# Protein content of ejaculated sperm from normozoospermic men (1 to 421 of 2107)

Semen was collected after 3–5 days of abstinence from men whose sperm count, motility and morphology met WHO 2010 criteria. Each man's sperm was washed in buffer and lysed, and the whole lysate was analysed by label-free mass spectrometry. These men served as controls in a study of oligoasthenozoospermia, a form of male infertility in which sperm are both too few and poorly motile.

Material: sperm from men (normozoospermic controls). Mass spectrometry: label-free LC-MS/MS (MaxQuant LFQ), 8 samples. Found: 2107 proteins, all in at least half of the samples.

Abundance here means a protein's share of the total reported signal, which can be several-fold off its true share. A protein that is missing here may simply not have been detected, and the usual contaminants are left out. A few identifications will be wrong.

gene_name	amount (%)
ACTG1	1.7
AKAP4	1.6
ODF1	1.6
H2BC1	1.5
GAPDHS	1.1
ODF2	0.98
TUBB4B	0.95
TUBA3E	0.89
AKAP3	0.71
GSTM3	0.68
H4C1	0.66
HSPA2	0.65
RAB2A	0.62
VDAC3	0.62
GPX4	0.62
TPI1	0.6
PKM	0.59
HSP90AB1	0.59
EEF1A1/EEF1A1P5	0.56
RPS27A/UBC	0.54
GALE	0.53
LDHC	0.52
ALDOA	0.51
VDAC2	0.49
HSP90AA1	0.47
SPANXB1	0.44
GAPDH	0.41
PGK2	0.41
PFKP	0.39
H2AX/H2AC1	0.38
H3-3A/H3C15/H3-4	0.38
ROPN1B	0.37
CLU	0.35
AZGP1	0.35
SPACDR	0.35
ZPBP	0.34
SORD	0.33
ACE	0.32
ATP5F1B	0.32
CKB	0.32
ROPN1	0.32
DYNLL1	0.31
SLC2A14	0.31
LCP1	0.3
TTR	0.3
ENO1	0.29
SEMG1	0.29
HK1	0.29
ATP5F1A	0.28
APCS	0.28
SLC25A31	0.26
ACR	0.26
FAM209B	0.26
MTCH2	0.25
HSPA1L	0.25
PSMA5	0.24
TEKT3	0.24
PRDX1	0.24
ANXA1	0.24
CNDP2	0.24
AHSG	0.23
GLUL	0.23
ACRBP	0.23
SERPING1	0.23
CALM3/CALM2/CALM1	0.22
FASN	0.22
SPANXC/SPANXD	0.22
SLC25A3	0.22
CCT2	0.21
HADHA	0.21
PFN1	0.21
TGM4	0.21
FSCN3	0.21
PRDX5	0.2
ASRGL1	0.2
HSP90B1	0.2
H3-7	0.2
DPY19L2	0.2
HSPA5	0.2
HBB	0.2
PRDX6	0.2
AFM	0.2
DEFA3/DEFA1	0.2
LDHA	0.19
YWHAZ	0.19
IDH1	0.19
SPMIP6	0.19
H1-7	0.19
CCT4	0.19
ACSL1	0.18
PSMA6	0.18
CRISP1	0.18
MDH2	0.18
CABYR	0.18
SPACA4	0.18
PSMA4	0.18
RUVBL2	0.18
NME8	0.17
SCCPDH	0.17
HSPA1B/HSPA1A	0.17
PARK7	0.17
RUVBL1	0.17
CCIN	0.17
ST13/ST13P4/ST13P5	0.17
PSMB4	0.17
ANXA5	0.17
WARS1	0.16
SOD1	0.16
EEF1G	0.16
CCT8	0.16
MUC6	0.16
TEKT2	0.16
VCP	0.16
LZTFL1	0.16
PGK1	0.16
H2AC7/H2AC14/H2AC12/…	0.15
TEKT5	0.15
UBR4	0.15
COX5A	0.15
SYPL1	0.15
NPC2	0.15
CCT7	0.15
COX4I1	0.14
DPP4	0.14
RAB27A	0.14
TCP1	0.14
SPACA1	0.14
CA4	0.14
A1BG	0.14
PLA2G2A	0.14
GSTO2	0.14
RAB6A	0.14
COX5B	0.14
YWHAE	0.14
PHGDH	0.14
RAB3D	0.14
PDHB	0.14
CLIC1	0.14
B2M	0.14
CFL1	0.13
MSMB	0.13
DECR1	0.13
EEF2	0.13
MT-CO2	0.13
CS	0.13
GPI	0.13
HADHB	0.13
FN1	0.13
SERPINB6	0.13
TCP11	0.13
PGD	0.13
AKR1A1	0.13
FH	0.13
TSGA10	0.13
PRKAR2A	0.13
PPP1CC	0.12
PDIA3	0.12
CCT3	0.12
SPAG6	0.12
HSPB1	0.12
TEKT4	0.12
DLAT	0.12
ANPEP	0.12
PEBP1	0.12
PPIA	0.12
TMEM190	0.12
UBA1	0.11
ACAT1	0.11
ARF1/ARF3	0.11
LMAN2	0.11
CD9	0.11
ACACA	0.11
LDHAL6B	0.11
RAB1A	0.11
ATP5MG	0.11
IQCN	0.11
RAB11B	0.11
DYNLL2	0.11
RNH1	0.11
GARIN3	0.11
TIMP1	0.11
EZR	0.1
CAPZB	0.1
HSPD1	0.1
GK2	0.1
CAND1	0.1
PSMB2	0.1
PSMA7	0.1
APOH	0.1
HSPA8	0.1
UQCRC2	0.1
DCXR	0.1
ANXA2/ANXA2P2	0.1
RAB3B	0.1
CCT6B	0.1
RPL11	0.1
VARS1	0.099
ANXA3	0.099
CCT6A	0.098
CFAP20	0.097
PSMA3	0.097
ARHGDIA	0.097
ADH5	0.097
GNB1	0.096
ACTRT3	0.096
AQP5	0.096
AHCY	0.096
ATP5MK	0.095
MISFA	0.095
BASP1	0.095
CD59	0.094
TEX101	0.094
DBI	0.094
VAT1	0.094
ETFA	0.093
ECM1	0.093
RPS6	0.091
H2AB1	0.091
DPCD	0.091
UQCRC1	0.091
ACO2	0.09
PATE1	0.09
ERLIN2	0.088
PSMB6	0.088
DYNLRB2	0.087
PSMB5	0.086
ACADM	0.085
GK3	0.085
HYOU1	0.085
OXCT2	0.085
MYL6	0.085
EFHC1	0.084
PSMA1	0.084
CST3	0.084
PRKACA	0.084
HVCN1	0.084
RAB14	0.083
PSMB1	0.082
SFN	0.082
VDAC1	0.082
ATP1A4	0.081
FTMT	0.081
EIF4A1	0.081
CYB5R2	0.08
PYGB	0.08
MME	0.08
CCT5	0.08
FHL1	0.08
LAP3	0.08
SPACA3	0.08
NUP210L	0.079
ACSBG2	0.079
TMEM89	0.079
CPE	0.079
IMPA1	0.079
ALDH9A1	0.078
DNAJB6	0.078
LELP1	0.078
ALDOC	0.077
CD47	0.076
CBR1	0.076
FAM209A	0.076
RPS8	0.076
GRHPR	0.075
PRDX4	0.075
RHOA	0.075
PCYT2	0.075
ACTC1/ACTA1/ACTA2/…	0.074
HSPA4L	0.074
DNAH17	0.074
RAC1	0.073
MLF1	0.073
GDI2	0.072
UGP2	0.072
ACTR1A	0.072
APMAP	0.072
TEKT1	0.072
TF	0.071
RAP1A	0.071
RAB27B	0.07
DNPEP	0.07
EHBP1L1	0.07
CUTC	0.069
PCBP1	0.069
ARF4	0.069
PRKAR1A	0.069
PHB1	0.069
NMES1	0.069
PSMD14	0.069
SPON2	0.069
PSMC1	0.069
LAMP1	0.068
LGALS3BP	0.068
SPMIP8	0.068
SPINT3	0.068
PRDX2	0.068
TSN	0.068
CLTC	0.068
XPO7	0.067
TALDO1	0.067
ACLY	0.067
CD63	0.066
PLA1A	0.066
IRGC	0.066
CIMIP2A	0.066
TMEM205	0.066
DNAH8	0.066
IPO4	0.066
RPLP0	0.065
TMPRSS2	0.065
CAMP	0.065
PSMA8	0.065
MDH1	0.065
CRISP2	0.064
ACTRT2	0.064
RAN	0.064
NSF	0.064
PGAM1	0.062
FNDC8	0.062
NUP155	0.062
CSTB	0.062
DNAH7	0.061
PSME4	0.061
HSPA4	0.061
RPS2	0.061
SPEM1	0.061
YWHAQ	0.061
GFPT1	0.061
IPO5	0.06
AARSD1	0.06
SERPINA1	0.06
RPSA	0.06
GDI1	0.06
CAPZA3	0.06
RAB1B	0.059
VAMP3	0.059
PSMD2	0.059
OAZ3	0.059
PPIB	0.059
SSBP1	0.059
GSTP1	0.058
ECI1	0.058
RPL7A	0.058
OGDH	0.058
MENT	0.058
ATP5ME	0.057
ATP2B4	0.057
UAP1	0.057
NME2	0.057
SDHA	0.057
ORM1	0.056
DNAJB8	0.056
TXN	0.056
RPL18	0.056
ARMC12	0.056
SUCLA2	0.056
PFN2	0.056
CAP1	0.056
SYNGR2	0.056
PSAP	0.056
NRDC	0.056
DLD	0.056
DLST	0.056
ERG28	0.055
EFHC2	0.055
SLC25A11	0.055
ATP1B3	0.055
SERPINA5	0.055
NUP93	0.054
RPN1	0.054
RPN2	0.054
RSPH9	0.054
ALDH1A1	0.054
DYNC1H1	0.054
DSTN	0.054
PPP1CB	0.053
GPD1L	0.053
RAB7A	0.053
TBL2	0.053
PSMD3	0.053
ACADS	0.053
ATXN10	0.053
TKFC	0.053
CIMAP1A	0.052
GOT1	0.052
NDRG3	0.052
SYTL1	0.052
APOD	0.052
OXCT1	0.052
GARIN4	0.051
BLVRB	0.051
ACTR2	0.051
PDHA1	0.051
SPATA19	0.051
MYADM	0.051
PAFAH1B1	0.051
WDR1	0.051
STEAP4	0.051
RPS12	0.05
PPP2R1A	0.05
RPL4	0.05
CDH1	0.05
SLPI	0.05
DNAJA4	0.05
NANS	0.05
ATP5F1D	0.049
GSR	0.049
RPL7	0.049
PAEP	0.049
FSIP2	0.049
HPRT1	0.049
RCC1	0.048
PTGR1	0.048
SLC2A5	0.048
CUL3	0.048
ETFB	0.048
SUN5	0.047
PDCD6IP	0.047
RPS26/RPS26P11	0.047
CPT1B	0.047
ATP5PO	0.047

Structural proteins of the sperm tail rank high, including the fibrous sheath scaffolds AKAP4 and AKAP3 and the outer dense fiber proteins ODF1 and ODF2, together with sperm-specific glycolytic isozymes such as GAPDHS, PGK2 and LDHC that fuel flagellar beating. Values are each protein's share of the total measured intensity, not absolute amounts.